Title: mneP Manganese efflux system protein MneP in Bacillus subtilis

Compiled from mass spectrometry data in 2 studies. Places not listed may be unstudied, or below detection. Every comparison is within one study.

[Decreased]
- 75 g/L surfactin (10 min) vs untreated [Bacillus subtilis strain 168 (KM0) cells grown in mineral salt medium]: 1.8-fold (n=3)
- 3% ethanol (60 min) vs untreated [Bacillus subtilis PY79 wild-type cells]: 1.8-fold (n=3)
- 3% ethanol (60 min) vs untreated, in stressosome deletion strain [Bacillus subtilis PY79 cells with clean deletion of rsbRA-rsbS and all other stressosome components]: 2.3-fold (n=3)
- 3% ethanol (60 min) vs untreated, in rsbRA/rsbS stop-codon strain [Bacillus subtilis PY79 cells with stop codons in rsbRA and rsbS and deletion of other stressosome components]: 2.5-fold (n=3)